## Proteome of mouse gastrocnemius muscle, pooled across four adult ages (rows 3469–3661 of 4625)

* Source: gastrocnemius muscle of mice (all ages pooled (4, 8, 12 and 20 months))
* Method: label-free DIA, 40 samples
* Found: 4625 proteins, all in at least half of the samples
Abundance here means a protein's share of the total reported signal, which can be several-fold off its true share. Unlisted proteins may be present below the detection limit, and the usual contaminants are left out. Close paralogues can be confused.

| rank | gene name | accession | protein name | share (ppm) | detected in |
| --- | --- | --- | --- | --- | --- |
| 3469 | Mpp2 | Q9WV34 | MAGUK p55 subfamily member 2 | 3.4 | 30/40 |
| 3470 | Tnc | Q80YX1 | Tenascin | 3.4 | 39/40 |
| 3471 | Qtrt1 | Q9JMA2 | Queuine tRNA-ribosyltransferase catalytic subunit 1 | 3.4 | 38/40 |
| 3472 | Ankrd28 | Q505D1 | Serine/threonine-protein phosphatase 6 regulatory ankyrin repeat subunit A | 3.4 | 40/40 |
| 3473 | Tex2 | Q6ZPJ0 | Testis-expressed protein 2 | 3.4 | 40/40 |
| 3474 | Swap70 | Q6A028 | Switch-associated protein 70 | 3.4 | 31/40 |
| 3475 | Optn | Q8K3K8 | Optineurin | 3.4 | 40/40 |
| 3476 | Scly | Q9JLI6 | Selenocysteine lyase | 3.4 | 39/40 |
| 3477 | Cnn2 | Q08093 | Calponin-2 | 3.4 | 39/40 |
| 3478 | Numa1 | E9Q7G0 | Nuclear mitotic apparatus protein 1 | 3.4 | 40/40 |
| 3479 | Trappc2l | Q9JME7 | Trafficking protein particle complex subunit 2-like protein | 3.4 | 39/40 |
| 3480 | Mrps33 | Q9D2R8 | Small ribosomal subunit protein mS33 | 3.4 | 40/40 |
| 3481 | Mapk13 | Q9Z1B7 | Mitogen-activated protein kinase 13 | 3.4 | 32/40 |
| 3482 | Snrpb2 | Q9CQI7 | U2 small nuclear ribonucleoprotein B'' | 3.4 | 35/40 |
| 3483 | Glb1 | P23780 | Beta-galactosidase | 3.4 | 40/40 |
| 3484 | Usp19 | Q3UJD6 | Ubiquitin carboxyl-terminal hydrolase 19 | 3.4 | 40/40 |
| 3485 | Ighv1-18 | A0A0A6YXN4 | Immunoglobulin heavy variable V1-18 | 3.4 | 38/40 |
| 3486 | Prkar2b | P31324 | cAMP-dependent protein kinase type II-beta regulatory subunit | 3.4 | 38/40 |
| 3487 | Gnpnat1 | Q9JK38 | Glucosamine 6-phosphate N-acetyltransferase | 3.3 | 40/40 |
| 3488 | Nes | Q6P5H2 | Nestin | 3.3 | 40/40 |
| 3489 | Stag2 | O35638 | Cohesin subunit SA-2 | 3.3 | 38/40 |
| 3490 | Mboat7 | Q8CHK3 | Membrane-bound acylglycerophosphatidylinositol O-acyltransferase MBOAT7 | 3.3 | 40/40 |
| 3491 | Srsf11 | E9Q6E5 | Serine and arginine-rich-splicing factor 11 | 3.3 | 40/40 |
| 3492 | Atp6v0c | P63082 | V-type proton ATPase 16 kDa proteolipid subunit c | 3.3 | 40/40 |
| 3493 | Rab8a | P55258 | Ras-related protein Rab-8A | 3.3 | 40/40 |
| 3494 | Slc25a35 | Q5SWT3 | Solute carrier family 25 member 35 | 3.3 | 39/40 |
| 3495 | Dcaf7 | P61963 | DDB1- and CUL4-associated factor 7 | 3.3 | 40/40 |
| 3496 | Ero1a | Q8R180 | ERO1-like protein alpha | 3.3 | 40/40 |
| 3497 | Cd5l | Q9QWK4 | CD5 antigen-like | 3.3 | 39/40 |
| 3498 | Prpf40a | Q9R1C7 | Pre-mRNA-processing factor 40 homolog A | 3.3 | 34/40 |
| 3499 | Adarb1 | Q91ZS8 | Double-stranded RNA-specific editase 1 | 3.3 | 38/40 |
| 3500 | Abcb10 | Q9JI39 | ATP-binding cassette sub-family B member 10, mitochondrial | 3.3 | 40/40 |
| 3501 | Acss3 | Q14DH7 | Acyl-CoA synthetase short-chain family member 3, mitochondrial | 3.3 | 36/40 |
| 3502 | Abat | P61922 | 4-aminobutyrate aminotransferase, mitochondrial | 3.3 | 40/40 |
| 3503 | Abca8b | Q8K440 | ABC-type organic anion transporter ABCA8B | 3.3 | 40/40 |
| 3504 | Arfgef2 | A2A5R2 | Brefeldin A-inhibited guanine nucleotide-exchange protein 2 | 3.3 | 40/40 |
| 3505 | Serpina3m | Q03734 | Serine protease inhibitor A3M | 3.3 | 40/40 |
| 3506 | Slc25a22 | Q9D6M3 | Mitochondrial glutamate carrier 1 | 3.3 | 40/40 |
| 3507 | Aqp4 | P55088 | Aquaporin-4 | 3.3 | 40/40 |
| 3508 | Vamp1 | Q62442 | Vesicle-associated membrane protein 1 | 3.3 | 39/40 |
| 3509 | Smad4 | P97471 | Mothers against decapentaplegic homolog 4 | 3.3 | 40/40 |
| 3510 | Gar1 | Q9CY66 | H/ACA ribonucleoprotein complex subunit 1 | 3.3 | 40/40 |
| 3511 | Tmem223 | Q9CQE2 | Transmembrane protein 223 | 3.3 | 39/40 |
| 3512 | Rasip1 | Q3U0S6 | Ras-interacting protein 1 | 3.3 | 40/40 |
| 3513 | Gpc4 | P51655 | Glypican-4 | 3.3 | 40/40 |
| 3514 | Thrsp | Q62264 | Thyroid hormone-inducible hepatic protein | 3.3 | 31/40 |
| 3515 | Qsox2 | Q3TMX7 | Sulfhydryl oxidase 2 | 3.3 | 30/40 |
| 3516 | Myo1d | Q5SYD0 | Unconventional myosin-Id | 3.3 | 37/40 |
| 3517 | Iffo1 | Q8BXL9 | Non-homologous end joining factor IFFO1 | 3.3 | 29/40 |
| 3518 | Hscb | Q8K3A0 | Iron-sulfur cluster co-chaperone protein HscB | 3.2 | 40/40 |
| 3519 | Top2b | Q64511 | DNA topoisomerase 2-beta | 3.2 | 40/40 |
| 3520 | Niban1 | Q3UW53 | Protein Niban 1 | 3.2 | 40/40 |
| 3521 | Ablim1 | Q8K4G5 | Actin-binding LIM protein 1 | 3.2 | 40/40 |
| 3522 | Raph1 | F2Z3U3 | Ras association (RalGDS/AF-6) and pleckstrin homology domains 1 | 3.2 | 40/40 |
| 3523 | Plpp1 | Q61469 | Phospholipid phosphatase 1 | 3.2 | 40/40 |
| 3524 | Nhlrc1 | Q8BR37 | E3 ubiquitin-protein ligase NHLRC1 | 3.2 | 40/40 |
| 3525 | Slc29a1 | Q9JIM1 | Equilibrative nucleoside transporter 1 | 3.2 | 40/40 |
| 3526 | Acin1 | Q9JIX8 | Apoptotic chromatin condensation inducer in the nucleus | 3.2 | 40/40 |
| 3527 | Aak1 | Q3UHJ0 | AP2-associated protein kinase 1 | 3.2 | 40/40 |
| 3528 | Heatr3 | Q8BQM4 | HEAT repeat-containing protein 3 | 3.2 | 40/40 |
| 3529 | Acsf3 | Q3URE1 | Malonate--CoA ligase ACSF3, mitochondrial | 3.2 | 40/40 |
| 3530 | Micu3 | Q9CTY5 | Calcium uptake protein 3, mitochondrial | 3.2 | 39/40 |
| 3531 | Hexim2 | Q3TVI4 | Protein HEXIM2 | 3.2 | 20/40 |
| 3532 | Adam9 | Q61072 | Disintegrin and metalloproteinase domain-containing protein 9 | 3.2 | 40/40 |
| 3533 | Epb41l3 | Q9WV92 | Band 4.1-like protein 3 | 3.2 | 39/40 |
| 3534 | Mark2 | Q05512 | Serine/threonine-protein kinase MARK2 | 3.2 | 40/40 |
| 3535 | Ifi47 | Q61635 | GTP-binding protein | 3.2 | 39/40 |
| 3536 | Asb14 | Q8C6Y6 | Ankyrin repeat and SOCS box protein 14 | 3.2 | 40/40 |
| 3537 | Pip4k2c | Q91XU3 | Phosphatidylinositol 5-phosphate 4-kinase type-2 gamma | 3.2 | 39/40 |
| 3538 | Slc25a15 | Q9WVD5 | Mitochondrial ornithine transporter 1 | 3.2 | 40/40 |
| 3539 | Adpgk | Q8VDL4 | ADP-dependent glucokinase | 3.2 | 40/40 |
| 3540 | Edc4 | Q3UJB9 | Enhancer of mRNA-decapping protein 4 | 3.2 | 40/40 |
| 3541 | Dis3l2 | Q8CI75 | DIS3-like exonuclease 2 | 3.2 | 40/40 |
| 3542 | Gpr35 | Q9ES90 | G-protein coupled receptor 35 | 3.2 | 33/40 |
| 3543 | Atxn2l | Q7TQH0 | Ataxin-2-like protein | 3.2 | 40/40 |
| 3544 | Kif13a | Q9EQW7 | Kinesin-like protein KIF13A | 3.2 | 39/40 |
| 3545 | Ptgr1 | Q91YR9 | Prostaglandin reductase 1 | 3.1 | 33/40 |
| 3546 | Tmem120a | Q8C1E7 | Transmembrane protein 120A | 3.1 | 36/40 |
| 3547 | Epn2 | Q8CHU3 | Epsin-2 | 3.1 | 40/40 |
| 3548 | Cyp2f2 | P33267 | Cytochrome P450 2F2 | 3.1 | 35/40 |
| 3549 | Scn7a | B1AYL1 | Sodium channel protein type 7 subunit alpha | 3.1 | 40/40 |
| 3550 | Lrrfip1 | Q3UZ39 | Leucine-rich repeat flightless-interacting protein 1 | 3.1 | 40/40 |
| 3551 | Eml4 | Q3UMY5 | Echinoderm microtubule-associated protein-like 4 | 3.1 | 31/40 |
| 3552 | Pnkp | Q9JLV6 | Bifunctional polynucleotide phosphatase/kinase | 3.1 | 40/40 |
| 3553 | Sirt3 | Q8R104 | NAD-dependent protein deacetylase sirtuin-3 | 3.1 | 40/40 |
| 3554 | Agfg1 | Q8K2K6 | Arf-GAP domain and FG repeat-containing protein 1 | 3.1 | 40/40 |
| 3555 | Iqgap2 | Q3UQ44 | Ras GTPase-activating-like protein IQGAP2 | 3.1 | 34/40 |
| 3556 | Q9CRC3 | Q9CRC3 | UPF0235 protein C15orf40 homolog | 3.1 | 37/40 |
| 3557 | Jchain | P01592 | Immunoglobulin J chain | 3.1 | 36/40 |
| 3558 | Plxdc2 | Q9DC11 | Plexin domain-containing protein 2 | 3.1 | 40/40 |
| 3559 | Gstp2 | P46425 | Glutathione S-transferase P 2 | 3.1 | 39/40 |
| 3560 | Fam3c | Q91VU0 | Protein FAM3C | 3.1 | 40/40 |
| 3561 | Klc4 | Q9DBS5 | Kinesin light chain 4 | 3.1 | 40/40 |
| 3562 | Lyn | P25911 | Tyrosine-protein kinase Lyn | 3.1 | 40/40 |
| 3563 | Mpv17 | P19258 | Mitochondrial inner membrane protein Mpv17 | 3.1 | 40/40 |
| 3564 | Mapkapk3 | Q3UMW7 | MAP kinase-activated protein kinase 3 | 3.1 | 40/40 |
| 3565 | Seh1l | Q8R2U0 | Nucleoporin SEH1 | 3.1 | 40/40 |
| 3566 | Surf1 | P09925 | Surfeit locus protein 1 | 3.1 | 40/40 |
| 3567 | Dynlt1 | P51807 | Dynein light chain Tctex-type 1 | 3.1 | 40/40 |
| 3568 | Rabep1 | O35551 | Rab GTPase-binding effector protein 1 | 3.1 | 40/40 |
| 3569 | Ccdc22 | Q9JIG7 | Coiled-coil domain-containing protein 22 | 3.1 | 40/40 |
| 3570 | Ccny | Q8BGU5 | Cyclin-Y | 3 | 40/40 |
| 3571 | C8g | Q8VCG4 | Complement component C8 gamma chain | 3 | 34/40 |
| 3572 | Ksr1 | Q61097 | Kinase suppressor of Ras 1 | 3 | 40/40 |
| 3573 | Fbxo3 | Q9DC63 | F-box only protein 3 | 3 | 35/40 |
| 3574 | Skt | A2AQ25 | Sickle tail protein | 3 | 40/40 |
| 3575 | Git2 | Q9JLQ2 | ARF GTPase-activating protein GIT2 | 3 | 40/40 |
| 3576 | Slitrk1 | Q810C1 | SLIT and NTRK-like protein 1 | 3 | 36/40 |
| 3577 | Gnpat | P98192 | Dihydroxyacetone phosphate acyltransferase | 3 | 40/40 |
| 3578 | Plcb3 | P51432 | 1-phosphatidylinositol 4,5-bisphosphate phosphodiesterase beta-3 | 3 | 40/40 |
| 3579 | Nup35 | Q8R4R6 | Nucleoporin NUP35 | 3 | 40/40 |
| 3580 | Gbp2 | Q9Z0E6 | Guanylate-binding protein 2 | 3 | 39/40 |
| 3581 | Ppp1r11 | Q8K1L5 | E3 ubiquitin-protein ligase PPP1R11 | 3 | 40/40 |
| 3582 | Lyz2 | P08905 | Lysozyme C-2 | 3 | 40/40 |
| 3583 | Zzef1 | Q5SSH7 | Zinc finger ZZ-type and EF-hand domain-containing protein 1 | 3 | 28/40 |
| 3584 | Tubb6 | Q922F4 | Tubulin beta-6 chain | 3 | 37/40 |
| 3585 | Trappc5 | Q9CQA1 | Trafficking protein particle complex subunit 5 | 3 | 40/40 |
| 3586 | Cspg4 | Q8VHY0 | Chondroitin sulfate proteoglycan 4 | 3 | 40/40 |
| 3587 | Trnt1 | Q8K1J6 | CCA tRNA nucleotidyltransferase 1, mitochondrial | 3 | 40/40 |
| 3588 | Hs1bp3 | Q3TC93 | HCLS1-binding protein 3 | 3 | 32/40 |
| 3589 | Agps | Q8C0I1 | Alkyldihydroxyacetonephosphate synthase, peroxisomal | 3 | 40/40 |
| 3590 | Flii | Q9JJ28 | Protein flightless-1 homolog | 3 | 40/40 |
| 3591 | Cfp | P11680 | Properdin | 3 | 40/40 |
| 3592 | Plod3 | Q9R0E1 | Multifunctional procollagen lysine hydroxylase and glycosyltransferase LH3 | 3 | 40/40 |
| 3593 | Psme3 | P61290 | Proteasome activator complex subunit 3 | 3 | 40/40 |
| 3594 | Tcea3 | P23881 | Transcription elongation factor A protein 3 | 3 | 40/40 |
| 3595 | Mrpl51 | Q9CPY1 | Large ribosomal subunit protein mL51 | 3 | 35/40 |
| 3596 | Baz1b | Q9Z277 | Tyrosine-protein kinase BAZ1B | 3 | 34/40 |
| 3597 | Krt20 | Q9D312 | Keratin, type I cytoskeletal 20 | 3 | 23/40 |
| 3598 | CEFIP | D3Z1D3 | Cardiac-enriched FHL2-interacting protein | 3 | 40/40 |
| 3599 | Pex14 | Q9R0A0 | Peroxisomal membrane protein PEX14 | 3 | 40/40 |
| 3600 | Dtd2 | Q8BHA3 | D-aminoacyl-tRNA deacylase 2 | 3 | 40/40 |
| 3601 | Psat1 | Q99K85 | Phosphoserine aminotransferase | 3 | 39/40 |
| 3602 | Ppm1l | Q8BHN0 | Protein phosphatase 1L | 3 | 40/40 |
| 3603 | Ncdn | Q9Z0E0 | Neurochondrin | 2.9 | 40/40 |
| 3604 | Esrrb | Q61539 | Steroid hormone receptor ERR2 | 2.9 | 36/40 |
| 3605 | Ppp2r5c | Q60996 | Serine/threonine-protein phosphatase 2A 56 kDa regulatory subunit gamma isoform | 2.9 | 39/40 |
| 3606 | Xirp1 | A0A571BDS0 | Xin actin-binding repeat-containing protein 1 | 2.9 | 39/40 |
| 3607 | Map3k1 | P53349 | Mitogen-activated protein kinase kinase kinase 1 | 2.9 | 39/40 |
| 3608 | Acsf2 | Q8VCW8 | Medium-chain acyl-CoA ligase ACSF2, mitochondrial | 2.9 | 40/40 |
| 3609 | Ap3b1 | Q9Z1T1 | AP-3 complex subunit beta-1 | 2.9 | 40/40 |
| 3610 | Slc8a2 | Q8K596 | Sodium/calcium exchanger 2 | 2.9 | 39/40 |
| 3611 | Exoc4 | O35382 | Exocyst complex component 4 | 2.9 | 40/40 |
| 3612 | Sult1d1 | Q3UZZ6 | Sulfotransferase 1 family member D1 | 2.9 | 33/40 |
| 3613 | Nup210 | Q9QY81 | Nuclear pore membrane glycoprotein 210 | 2.9 | 40/40 |
| 3614 | Inpp4a | Q9EPW0 | Inositol polyphosphate-4-phosphatase type I A | 2.9 | 40/40 |
| 3615 | Vac14 | Q80WQ2 | Protein VAC14 homolog | 2.9 | 40/40 |
| 3616 | Pik3r1 | P26450 | Phosphatidylinositol 3-kinase regulatory subunit alpha | 2.9 | 32/40 |
| 3617 | Ampd3 | O08739 | AMP deaminase 3 | 2.9 | 40/40 |
| 3618 | Shoc2 | O88520 | Leucine-rich repeat protein SHOC-2 | 2.9 | 40/40 |
| 3619 | Mindy1 | Q76LS9 | Ubiquitin carboxyl-terminal hydrolase MINDY-1 | 2.9 | 39/40 |
| 3620 | Folr2 | Q05685 | Folate receptor beta | 2.9 | 33/40 |
| 3621 | Angel2 | Q8K1C0 | Protein angel homolog 2 | 2.9 | 40/40 |
| 3622 | Ccpg1 | Q640L3 | Cell cycle progression protein 1 | 2.9 | 40/40 |
| 3623 | Smc3 | Q9CW03 | Structural maintenance of chromosomes protein 3 | 2.9 | 40/40 |
| 3624 | Birc6 | O88738 | Dual E2 ubiquitin-conjugating enzyme/E3 ubiquitin-protein ligase BIRC6 | 2.9 | 40/40 |
| 3625 | Tpbgl | Q8C013 | Trophoblast glycoprotein-like | 2.9 | 40/40 |
| 3626 | Rrm2b | Q6PEE3 | Ribonucleoside-diphosphate reductase subunit M2 B | 2.9 | 40/40 |
| 3627 | Aifm2 | Q8BUE4 | Ferroptosis suppressor protein 1 | 2.9 | 32/40 |
| 3628 | Srp19 | Q9D7A6 | Signal recognition particle 19 kDa protein | 2.9 | 32/40 |
| 3629 | Fau | P62862 | Ubiquitin-like FUBI-ribosomal protein eS30 fusion protein | 2.9 | 23/40 |
| 3630 | Hnrnph3 | D3YWT1 | Heterogeneous nuclear ribonucleoprotein H3 | 2.9 | 40/40 |
| 3631 | Rragc | Q99K70 | Ras-related GTP-binding protein C | 2.9 | 40/40 |
| 3632 | Sec24b | Q80ZX0 | Sec24-related gene family, member B (S. cerevisiae) | 2.9 | 40/40 |
| 3633 | Tm9sf4 | Q8BH24 | Transmembrane 9 superfamily member 4 | 2.9 | 40/40 |
| 3634 | Exog | Q8C163 | Nuclease EXOG, mitochondrial | 2.9 | 40/40 |
| 3635 | Scfd2 | Q8BTY8 | Sec1 family domain-containing protein 2 | 2.9 | 40/40 |
| 3636 | Gnl1 | P36916 | Guanine nucleotide-binding protein-like 1 | 2.8 | 39/40 |
| 3637 | Dusp22 | Q99N11 | Dual specificity protein phosphatase 22 | 2.8 | 40/40 |
| 3638 | Egfr | Q01279 | Epidermal growth factor receptor | 2.8 | 40/40 |
| 3639 | Mtmr6 | Q8VE11 | Phosphatidylinositol-3,5-bisphosphate 3-phosphatase MTMR6 | 2.8 | 39/40 |
| 3640 | Senp7 | Q8BUH8 | Sentrin-specific protease 7 | 2.8 | 40/40 |
| 3641 | Mrpl20 | Q9CQL4 | Large ribosomal subunit protein bL20m | 2.8 | 40/40 |
| 3642 | Psmd10 | Q9Z2X2 | 26S proteasome non-ATPase regulatory subunit 10 | 2.8 | 40/40 |
| 3643 | Htatsf1 | Q8BGC0 | 17S U2 SnRNP complex component HTATSF1 | 2.8 | 40/40 |
| 3644 | Ache | P21836 | Acetylcholinesterase | 2.8 | 40/40 |
| 3645 | Nck2 | O55033 | Cytoplasmic protein NCK2 | 2.8 | 38/40 |
| 3646 | Copg2 | Q9QXK3 | Coatomer subunit gamma-2 | 2.8 | 39/40 |
| 3647 | Rnf170 | Q8CBG9 | E3 ubiquitin-protein ligase RNF170 | 2.8 | 40/40 |
| 3648 | Atxn10 | P28658 | Ataxin-10 | 2.8 | 40/40 |
| 3649 | Rab13 | Q9DD03 | Ras-related protein Rab-13 | 2.8 | 37/40 |
| 3650 | Trmu | Q9DAT5 | Mitochondrial tRNA-specific 2-thiouridylase 1 | 2.8 | 40/40 |
| 3651 | Psmf1 | Q8BHL8 | Proteasome inhibitor PI31 subunit | 2.8 | 40/40 |
| 3652 | Mia2 | Q91ZV0 | Melanoma inhibitory activity protein 2 | 2.8 | 40/40 |
| 3653 | Ergic3 | Q9CQE7 | Endoplasmic reticulum-Golgi intermediate compartment protein 3 | 2.8 | 40/40 |
| 3654 | Scin | Q60604 | Scinderin | 2.8 | 29/40 |
| 3655 | P33monox | Q9DBN4 | Putative monooxygenase p33MONOX | 2.8 | 40/40 |
| 3656 | Pdxdc1 | Q99K01 | Pyridoxal-dependent decarboxylase domain-containing protein 1 | 2.8 | 24/40 |
| 3657 | Mat1a | Q91X83 | S-adenosylmethionine synthase isoform type-1 | 2.8 | 23/40 |
| 3658 | Hemk2 | Q6SKR2 | Methyltransferase HEMK2 | 2.8 | 35/40 |
| 3659 | Eif4e2 | Q8BMB3 | Eukaryotic translation initiation factor 4E type 2 | 2.8 | 40/40 |
| 3660 | Lsm14b | Q8CGC4 | Protein LSM14 homolog B | 2.8 | 40/40 |
| 3661 | Rabgef1 | Q9JM13 | Rab5 GDP/GTP exchange factor | 2.8 | 40/40 |